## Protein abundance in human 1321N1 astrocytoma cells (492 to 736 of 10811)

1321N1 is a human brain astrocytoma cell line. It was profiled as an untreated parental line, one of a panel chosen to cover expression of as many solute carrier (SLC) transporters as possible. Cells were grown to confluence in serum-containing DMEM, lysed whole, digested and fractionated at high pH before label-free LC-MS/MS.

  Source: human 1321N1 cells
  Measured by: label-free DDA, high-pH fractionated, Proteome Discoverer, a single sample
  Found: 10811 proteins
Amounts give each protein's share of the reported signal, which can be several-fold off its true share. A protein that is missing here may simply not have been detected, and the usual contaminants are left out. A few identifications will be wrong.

| Rank | Symbol | Description | Abundance (%) |
| --- | --- | --- | --- |
| 492 | DRG1 | Developmentally-regulated GTP-binding protein 1 | 0.039 |
| 493 | ECPAS | Proteasome adapter and scaffold protein ECM29 | 0.039 |
| 494 | AHSA1 | Activator of 90 kDa heat shock protein ATPase homolog 1 | 0.039 |
| 495 | ENTPD1 | Ectonucleoside triphosphate diphosphohydrolase 1 | 0.039 |
| 496 | S100A11 | Protein S100-A11 | 0.038 |
| 497 | MAPRE1 | Microtubule-associated protein RP/EB family member 1 | 0.038 |
| 498 | POP1 | Ribonucleases P/MRP protein subunit POP1 | 0.038 |
| 499 | UGDH | UDP-glucose 6-dehydrogenase | 0.038 |
| 500 | SEPTIN2 | Septin-2 | 0.038 |
| 501 | RPL32 | Large ribosomal subunit protein eL32 | 0.038 |
| 502 | KRT8 | Keratin, type II cytoskeletal 8 | 0.038 |
| 503 | EIF3E | Eukaryotic translation initiation factor 3 subunit E | 0.038 |
| 504 | BSG | Basigin | 0.038 |
| 505 | DCTN2 | Dynactin subunit 2 | 0.038 |
| 506 | PRPF4 | U4/U6 small nuclear ribonucleoprotein Prp4 | 0.038 |
| 507 | ADSS2 | Adenylosuccinate synthetase isozyme 2 | 0.038 |
| 508 | COPB2 | Coatomer subunit beta' | 0.038 |
| 509 | NT5E | 5'-nucleotidase | 0.038 |
| 510 | SON | Protein SON | 0.038 |
| 511 | HEATR1 | HEAT repeat-containing protein 1 | 0.037 |
| 512 | CRYAB | Alpha-crystallin B chain | 0.037 |
| 513 | PNP | Purine nucleoside phosphorylase | 0.037 |
| 514 | ACAT1 | Acetyl-CoA acetyltransferase, mitochondrial | 0.037 |
| 515 | KHDRBS1 | KH domain-containing, RNA-binding, signal transduction-associated protein 1 | 0.037 |
| 516 | ADNP | Activity-dependent neuroprotector homeobox protein | 0.037 |
| 517 | NOP58 | Nucleolar protein 58 | 0.037 |
| 518 | EIF3F | Eukaryotic translation initiation factor 3 subunit F | 0.037 |
| 519 | DTYMK | Thymidylate kinase | 0.037 |
| 520 | PDLIM5 | PDZ and LIM domain protein 5 | 0.037 |
| 521 | RELL1 | RELT-like protein 1 | 0.037 |
| 522 | TOP1 | DNA topoisomerase 1 | 0.037 |
| 523 | UBE2N | Ubiquitin-conjugating enzyme E2 N | 0.037 |
| 524 | TMEM43 | Transmembrane protein 43 | 0.037 |
| 525 | MSH6 | DNA mismatch repair protein Msh6 | 0.037 |
| 526 | FBL | rRNA 2'-O-methyltransferase fibrillarin | 0.036 |
| 527 | NUP93 | Nuclear pore complex protein Nup93 | 0.036 |
| 528 | BTF3 | Transcription factor BTF3 | 0.036 |
| 529 | GTPBP4 | GTP-binding protein 4 | 0.036 |
| 530 | S100A6 | Protein S100-A6 | 0.036 |
| 531 | PRPF3 | U4/U6 small nuclear ribonucleoprotein Prp3 | 0.036 |
| 532 | NANS | N-acetylneuraminate-9-phosphate synthase | 0.036 |
| 533 | DNMT1 | DNA (cytosine-5)-methyltransferase 1 | 0.036 |
| 534 | SRP72 | Signal recognition particle subunit SRP72 | 0.036 |
| 535 | LUZP1 | Leucine zipper protein 1 | 0.036 |
| 536 | DIAPH1 | Protein diaphanous homolog 1 | 0.036 |
| 537 | EHD2 | EH domain-containing protein 2 | 0.036 |
| 538 | MRTO4 | mRNA turnover protein 4 homolog | 0.036 |
| 539 | TJP2 | Tight junction protein 2 | 0.035 |
| 540 | DNAJC9 | DnaJ homolog subfamily C member 9 | 0.035 |
| 541 | SNRNP70 | U1 small nuclear ribonucleoprotein 70 kDa | 0.035 |
| 542 | TMPO | Lamina-associated polypeptide 2, isoform alpha | 0.035 |
| 543 | ABCF1 | ATP-binding cassette sub-family F member 1 | 0.035 |
| 544 | DNM1L | Dynamin-1-like protein | 0.035 |
| 545 | MARCKS | Myristoylated alanine-rich C-kinase substrate | 0.035 |
| 546 | PTPN1 | Tyrosine-protein phosphatase non-receptor type 1 | 0.035 |
| 547 | PSMD3 | 26S proteasome non-ATPase regulatory subunit 3 | 0.035 |
| 548 | ESYT1 | Extended synaptotagmin-1 | 0.035 |
| 549 | EXOSC10 | Exosome complex component 10 | 0.035 |
| 550 | SUPT6H | Transcription elongation factor SPT6 | 0.035 |
| 551 | LETM1 | Mitochondrial proton/calcium exchanger protein | 0.035 |
| 552 | DYNC1LI1 | Cytoplasmic dynein 1 light intermediate chain 1 | 0.035 |
| 553 | SRSF2 | Serine/arginine-rich splicing factor 2 | 0.035 |
| 554 | YWHAG | 14-3-3 protein gamma | 0.035 |
| 555 | PDCD11 | Protein RRP5 homolog | 0.035 |
| 556 | RPL38 | Large ribosomal subunit protein eL38 | 0.035 |
| 557 | MRM3 | rRNA methyltransferase 3, mitochondrial | 0.035 |
| 558 | USP10 | Ubiquitin carboxyl-terminal hydrolase 10 | 0.035 |
| 559 | GLS | Glutaminase kidney isoform, mitochondrial | 0.035 |
| 560 | SH3KBP1 | SH3 domain-containing kinase-binding protein 1 | 0.034 |
| 561 | PUF60 | Poly(U)-binding-splicing factor PUF60 | 0.034 |
| 562 | GOLGB1 | Golgin subfamily B member 1 | 0.034 |
| 563 | NAGK | N-acetyl-D-glucosamine kinase | 0.034 |
| 564 | TXN | Thioredoxin | 0.034 |
| 565 | SRP54 | Signal recognition particle subunit SRP54 | 0.034 |
| 566 | RPL27 | Large ribosomal subunit protein eL27 | 0.034 |
| 567 | PTGES3 | Prostaglandin E synthase 3 | 0.034 |
| 568 | KIF4A | Chromosome-associated kinesin KIF4A | 0.034 |
| 569 | AGFG1 | Arf-GAP domain and FG repeat-containing protein 1 | 0.034 |
| 570 | API5 | Apoptosis inhibitor 5 | 0.034 |
| 571 | TCERG1 | Transcription elongation regulator 1 | 0.034 |
| 572 | FLNC | Filamin-C | 0.034 |
| 573 | MTREX | Exosome RNA helicase MTR4 | 0.034 |
| 574 | MYL12B | Myosin regulatory light chain 12B | 0.034 |
| 575 | RPS7 | Small ribosomal subunit protein eS7 | 0.034 |
| 576 | GATAD2B | Transcriptional repressor p66-beta | 0.034 |
| 577 | RAD23B | UV excision repair protein RAD23 homolog B | 0.034 |
| 578 | EIF4A3 | Eukaryotic initiation factor 4A-III | 0.034 |
| 579 | EHD1 | EH domain-containing protein 1 | 0.034 |
| 580 | RPL35A | Large ribosomal subunit protein eL33 | 0.033 |
| 581 | DHX30 | ATP-dependent RNA helicase DHX30 | 0.033 |
| 582 | SART1 | U4/U6.U5 tri-snRNP-associated protein 1 | 0.033 |
| 583 | GPI | Glucose-6-phosphate isomerase | 0.033 |
| 584 | VAT1 | Synaptic vesicle membrane protein VAT-1 homolog | 0.033 |
| 585 | CRYBG1 | Beta/gamma crystallin domain-containing protein 1 | 0.033 |
| 586 | HNRNPDL | Heterogeneous nuclear ribonucleoprotein D-like | 0.033 |
| 587 | HNRNPUL1 | Heterogeneous nuclear ribonucleoprotein U-like protein 1 | 0.033 |
| 588 | BAZ1B | Tyrosine-protein kinase BAZ1B | 0.033 |
| 589 | NCAPH | Condensin complex subunit 2 | 0.033 |
| 590 | AKR1B1 | Aldo-keto reductase family 1 member B1 | 0.033 |
| 591 | NACA | Nascent polypeptide-associated complex subunit alpha, muscle-specific form | 0.033 |
| 592 | PRMT1 | Protein arginine N-methyltransferase 1 | 0.033 |
| 593 | DSTN | Destrin | 0.033 |
| 594 | HECTD1 | E3 ubiquitin-protein ligase HECTD1 | 0.032 |
| 595 | PABPN1 | Polyadenylate-binding protein 2 | 0.032 |
| 596 | HINT1 | Adenosine 5'-monophosphoramidase HINT1 | 0.032 |
| 597 | PLOD3 | Multifunctional procollagen lysine hydroxylase and glycosyltransferase LH3 | 0.032 |
| 598 | TRMT112 | Multifunctional methyltransferase subunit TRM112-like protein | 0.032 |
| 599 | EIF3G | Eukaryotic translation initiation factor 3 subunit G | 0.032 |
| 600 | SMARCA5 | SWI/SNF-related matrix-associated actin-dependent regulator of chromatin subfamily A member 5 | 0.032 |
| 601 | ABCF2 | ATP-binding cassette sub-family F member 2 | 0.032 |
| 602 | RRP12 | RRP12-like protein | 0.032 |
| 603 | RPL35 | Large ribosomal subunit protein uL29 | 0.032 |
| 604 | PRPF6 | Pre-mRNA-processing factor 6 | 0.032 |
| 605 | U2SURP | U2 snRNP-associated SURP motif-containing protein | 0.032 |
| 606 | RPS10 | Small ribosomal subunit protein eS10 | 0.032 |
| 607 | GRWD1 | Glutamate-rich WD repeat-containing protein 1 | 0.032 |
| 608 | NUP98 | Nuclear pore complex protein Nup98-Nup96 | 0.032 |
| 609 | CCAR2 | Cell cycle and apoptosis regulator protein 2 | 0.032 |
| 610 | CDK1 | Cyclin-dependent kinase 1 | 0.032 |
| 611 | FXR1 | RNA-binding protein FXR1 | 0.032 |
| 612 | UBA6 | Ubiquitin-like modifier-activating enzyme 6 | 0.032 |
| 613 | TOMM70 | Mitochondrial import receptor subunit TOM70 | 0.032 |
| 614 | CENPF | Centromere protein F | 0.032 |
| 615 | GFM1 | Elongation factor G, mitochondrial | 0.032 |
| 616 | SRM | Spermidine synthase | 0.032 |
| 617 | SLC25A24 | Mitochondrial adenyl nucleotide antiporter SLC25A24 | 0.032 |
| 618 | UTRN | Utrophin | 0.031 |
| 619 | EDC4 | Enhancer of mRNA-decapping protein 4 | 0.031 |
| 620 | USO1 | General vesicular transport factor p115 | 0.031 |
| 621 | RPN2 | Dolichyl-diphosphooligosaccharide--protein glycosyltransferase subunit 2 | 0.031 |
| 622 | COLGALT1 | Procollagen galactosyltransferase 1 | 0.031 |
| 623 | INF2 | Inverted formin-2 | 0.031 |
| 624 | BRIX1 | Ribosome biogenesis protein BRX1 homolog | 0.031 |
| 625 | FLII | Protein flightless-1 homolog | 0.031 |
| 626 | NSUN2 | RNA cytosine C(5)-methyltransferase NSUN2 | 0.031 |
| 627 | PITRM1 | Presequence protease, mitochondrial | 0.031 |
| 628 | EIF6 | Eukaryotic translation initiation factor 6 | 0.031 |
| 629 | CLUH | Clustered mitochondria protein homolog | 0.031 |
| 630 | GSPT1 | Eukaryotic peptide chain release factor GTP-binding subunit ERF3A | 0.031 |
| 631 | RPL21 | Large ribosomal subunit protein eL21 | 0.031 |
| 632 | BZW1 | eIF5-mimic protein 2 | 0.031 |
| 633 | CCDC47 | PAT complex subunit CCDC47 | 0.031 |
| 634 | UMPS | Uridine 5'-monophosphate synthase | 0.031 |
| 635 | GLO1 | Lactoylglutathione lyase | 0.03 |
| 636 | TXNRD2 | Thioredoxin reductase 2, mitochondrial | 0.03 |
| 637 | CPSF6 | Cleavage and polyadenylation specificity factor subunit 6 | 0.03 |
| 638 | PSMD4 | 26S proteasome non-ATPase regulatory subunit 4 | 0.03 |
| 639 | RPS24 | Small ribosomal subunit protein eS24 | 0.03 |
| 640 | PALLD | Palladin | 0.03 |
| 641 | ADAR | Double-stranded RNA-specific adenosine deaminase | 0.03 |
| 642 | PRMT5 | Protein arginine N-methyltransferase 5 | 0.03 |
| 643 | DNAJC7 | DnaJ homolog subfamily C member 7 | 0.03 |
| 644 | HNRNPUL2 | Heterogeneous nuclear ribonucleoprotein U-like protein 2 | 0.03 |
| 645 | VPS35 | Vacuolar protein sorting-associated protein 35 | 0.03 |
| 646 | ASNS | Asparagine synthetase [glutamine-hydrolyzing] | 0.03 |
| 647 | LTA4H | Leukotriene A-4 hydrolase | 0.03 |
| 648 | RAB14 | Ras-related protein Rab-14 | 0.03 |
| 649 | RPL34 | Large ribosomal subunit protein eL34 | 0.03 |
| 650 | CS | Citrate synthase, mitochondrial | 0.03 |
| 651 | PRDX3 | Thioredoxin-dependent peroxide reductase, mitochondrial | 0.029 |
| 652 | ACTR2 | Actin-related protein 2 | 0.029 |
| 653 | ANP32E | Acidic leucine-rich nuclear phosphoprotein 32 family member E | 0.029 |
| 654 | GEMIN5 | Gem-associated protein 5 | 0.029 |
| 655 | PSMD6 | 26S proteasome non-ATPase regulatory subunit 6 | 0.029 |
| 656 | NUP214 | Nuclear pore complex protein Nup214 | 0.029 |
| 657 | SEPTIN9 | Septin-9 | 0.029 |
| 658 | RBM39 | RNA-binding protein 39 | 0.029 |
| 659 | DDX42 | ATP-dependent RNA helicase DDX42 | 0.029 |
| 660 | PSMA3 | Proteasome subunit alpha type-3 | 0.029 |
| 661 | EIF3H | Eukaryotic translation initiation factor 3 subunit H | 0.029 |
| 662 | EPHX1 | Epoxide hydrolase 1 | 0.029 |
| 663 | EIF3M | Eukaryotic translation initiation factor 3 subunit M | 0.029 |
| 664 | CDK2 | Cyclin-dependent kinase 2 | 0.029 |
| 665 | FKBP3 | Peptidyl-prolyl cis-trans isomerase FKBP3 | 0.029 |
| 666 | SNRPB | Small nuclear ribonucleoprotein-associated proteins B and B' | 0.029 |
| 667 | HNRNPAB | Heterogeneous nuclear ribonucleoprotein A/B | 0.029 |
| 668 | MSH2 | DNA mismatch repair protein Msh2 | 0.029 |
| 669 | RPL31 | Large ribosomal subunit protein eL31 | 0.029 |
| 670 | NAMPT | Nicotinamide phosphoribosyltransferase | 0.029 |
| 671 | DYNLL1 | Dynein light chain 1, cytoplasmic | 0.029 |
| 672 | SQSTM1 | Sequestosome-1 | 0.029 |
| 673 | ERO1A | ERO1-like protein alpha | 0.029 |
| 674 | RPS23 | Small ribosomal subunit protein uS12 | 0.029 |
| 675 | UBAP2L | Ubiquitin-associated protein 2-like | 0.029 |
| 676 | CYB5R2 | NADH-cytochrome b5 reductase 2 | 0.029 |
| 677 | RRM1 | Ribonucleoside-diphosphate reductase large subunit | 0.028 |
| 678 | VAPA | Vesicle-associated membrane protein-associated protein A | 0.028 |
| 679 | PRPF40A | Pre-mRNA-processing factor 40 homolog A | 0.028 |
| 680 | COPG1 | Coatomer subunit gamma-1 | 0.028 |
| 681 | RBBP7 | Histone-binding protein RBBP7 | 0.028 |
| 682 | MVP | Major vault protein | 0.028 |
| 683 | NSF | Vesicle-fusing ATPase | 0.028 |
| 684 | COTL1 | Coactosin-like protein | 0.028 |
| 685 | CSNK2A1 | Casein kinase II subunit alpha | 0.028 |
| 686 | ACTR1A | Alpha-centractin | 0.028 |
| 687 | OAT | Ornithine aminotransferase, mitochondrial | 0.028 |
| 688 | SFXN1 | Sideroflexin-1 | 0.028 |
| 689 | GSR | Glutathione reductase, mitochondrial | 0.028 |
| 690 | ACO1 | Cytoplasmic aconitate hydratase | 0.028 |
| 691 | FARSA | Phenylalanine--tRNA ligase alpha subunit | 0.028 |
| 692 | TTC1 | Tetratricopeptide repeat protein 1 | 0.028 |
| 693 | ATXN2L | Ataxin-2-like protein | 0.028 |
| 694 | RPL18A | Large ribosomal subunit protein eL20 | 0.028 |
| 695 | DDX39A | ATP-dependent RNA helicase DDX39A | 0.028 |
| 696 | USP5 | Ubiquitin carboxyl-terminal hydrolase 5 | 0.028 |
| 697 | LRRC47 | Leucine-rich repeat-containing protein 47 | 0.028 |
| 698 | HMGB2 | High mobility group protein B2 | 0.028 |
| 699 | SNRPD1 | Small nuclear ribonucleoprotein Sm D1 | 0.028 |
| 700 | UQCRC2 | Cytochrome b-c1 complex subunit 2, mitochondrial | 0.027 |
| 701 | LONP1 | Lon protease homolog, mitochondrial | 0.027 |
| 702 | NPEPPS | Puromycin-sensitive aminopeptidase | 0.027 |
| 703 | FAU | Ubiquitin-like FUBI-ribosomal protein eS30 fusion protein | 0.027 |
| 704 | IMPDH1 | Inosine-5'-monophosphate dehydrogenase 1 | 0.027 |
| 705 | FHL2 | Four and a half LIM domains protein 2 | 0.027 |
| 706 | POR | NADPH--cytochrome P450 reductase | 0.027 |
| 707 | EHD4 | EH domain-containing protein 4 | 0.027 |
| 708 | SNX2 | Sorting nexin-2 | 0.027 |
| 709 | POLR2B | DNA-directed RNA polymerase II subunit RPB2 | 0.027 |
| 710 | UAP1 | UDP-N-acetylhexosamine pyrophosphorylase | 0.027 |
| 711 | NRDC | Nardilysin | 0.027 |
| 712 | IGF2R | Cation-independent mannose-6-phosphate receptor | 0.027 |
| 713 | AK2 | Adenylate kinase 2, mitochondrial | 0.027 |
| 714 | EWSR1 | RNA-binding protein EWS | 0.027 |
| 715 | SMARCC1 | SWI/SNF complex subunit SMARCC1 | 0.027 |
| 716 | TBC1D2 | TBC1 domain family member 2A | 0.027 |
| 717 | NUP50 | Nuclear pore complex protein Nup50 | 0.027 |
| 718 | ALDH18A1 | Delta-1-pyrroline-5-carboxylate synthase | 0.027 |
| 719 | MOGS | Mannosyl-oligosaccharide glucosidase | 0.026 |
| 720 | CEBPZ | CCAAT/enhancer-binding protein zeta | 0.026 |
| 721 | EIF2AK2 | Interferon-induced, double-stranded RNA-activated protein kinase | 0.026 |
| 722 | TBL3 | Transducin beta-like protein 3 | 0.026 |
| 723 | TSR1 | Pre-rRNA-processing protein TSR1 homolog | 0.026 |
| 724 | SOD1 | Superoxide dismutase [Cu-Zn] | 0.026 |
| 725 | CTNND1 | Catenin delta-1 | 0.026 |
| 726 | PPID | Peptidyl-prolyl cis-trans isomerase D | 0.026 |
| 727 | EIF4B | Eukaryotic translation initiation factor 4B | 0.026 |
| 728 | ACIN1 | Apoptotic chromatin condensation inducer in the nucleus | 0.026 |
| 729 | APMAP | Adipocyte plasma membrane-associated protein | 0.026 |
| 730 | SNRPD3 | Small nuclear ribonucleoprotein Sm D3 | 0.026 |
| 731 | SKP1 | S-phase kinase-associated protein 1 | 0.026 |
| 732 | CAV1 | Caveolin-1 | 0.026 |
| 733 | DLD | Dihydrolipoyl dehydrogenase, mitochondrial | 0.026 |
| 734 | SEC22B | Vesicle-trafficking protein SEC22b | 0.026 |
| 735 | TMOD3 | Tropomodulin-3 | 0.026 |
| 736 | EBNA1BP2 | Probable rRNA-processing protein EBP2 | 0.026 |